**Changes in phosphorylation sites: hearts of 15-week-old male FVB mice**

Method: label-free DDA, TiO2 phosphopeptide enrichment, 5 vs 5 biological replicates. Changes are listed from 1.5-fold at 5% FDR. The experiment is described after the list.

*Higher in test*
gene	residue	accession	description	fold change	consistent replicates
Synpo2l	T710	Q8BWB1	Synaptopodin 2-like protein	6.3×	5/5
Eif4g1	T214	Q6NZJ6	Eukaryotic translation initiation factor 4 gamma 1	6×	5/5
Cobll1	T304	Q3UMF0	Cordon-bleu protein-like 1	2.9×	5/5
Steap3	S17 and/or S20	Q8CI59	Metalloreductase STEAP3	2.7×	5/5

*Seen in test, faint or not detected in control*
gene name	site	accession	description	replicates detected
Arhgap12	T229	Q8C0D4	Rho GTPase-activating protein 12	4/5
Lmod2	S403 and/or S406	Q3UHZ5	Leiomodin-2	4/5
Phip	S1281 and/or S1283	Q8VDD9	PH-interacting protein	5/5
Pabir2	S115 and/or S119	Q6NZE7	PABIR family member 2	5/5
Ppp1r1b	S45 and/or S46	Q60829	Protein phosphatase 1 regulatory subunit 1B	4/5
Lmod2	S407	Q3UHZ5	Leiomodin-2	4/5
Srrm2	S1996 and/or S1998	Q8BTI8	Serine/arginine repetitive matrix protein 2	4/5
Uqcrc2	S368	Q9DB77	Cytochrome b-c1 complex subunit 2, mitochondrial	5/5

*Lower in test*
gene	site	accession	description	fold change	consistent replicates
Srrm1	S387	Q52KI8	Serine/arginine repetitive matrix protein 1	26×	4/4
Myom1	S863	Q62234	Myomesin-1	11×	5/5
Ttn	S319	A2ASS6	Titin	10×	4/4
Slc25a46	S35	Q9CQS4	Mitochondrial outer membrane protein SLC25A46	9.7×	3/3
Slc25a46	T45	Q9CQS4	Mitochondrial outer membrane protein SLC25A46	7.8×	3/3
Sntb1	S218	Q99L88	Beta-1-syntrophin	3.1×	4/4
Ttn	S288	A2ASS6	Titin	3×	5/5
Dcaf8	S123 and/or S124	Q8N7N5	DDB1- and CUL4-associated factor 8	3×	5/5
Sntb1	T213	Q99L88	Beta-1-syntrophin	2.9×	4/4
Rilp	S293 and/or S294	Q5ND29	Rab-interacting lysosomal protein	2.8×	5/5
Ttn	S283	A2ASS6	Titin	2.8×	5/5
Ttn	S281	A2ASS6	Titin	2.7×	5/5
Csrp3	S95	P50462	Cysteine and glycine-rich protein 3	2.4×	5/5

The comparison: ERRα knockout vs wild type. Whole hearts from 15-week-old male FVB mice lacking the nuclear receptor ERRα (Esrra) were compared with wild-type hearts by label-free quantification of titanium dioxide-enriched phosphopeptides. ERRα controls a broad programme of mitochondrial biogenesis, fatty acid oxidation and oxidative phosphorylation genes, and it is especially important in energy-demanding tissues such as the heart.

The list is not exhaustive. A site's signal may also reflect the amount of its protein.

Several decreases fall on sarcomeric and structural proteins, including myomesin-1 S863, several N-terminal titin sites and β1-syntrophin. Two sites on the mitochondrial outer membrane protein SLC25A46 and the splicing factor Srrm1 S387 also fall strongly. Parent-protein abundance was not measured, so phosphosite changes may partly reflect altered protein levels.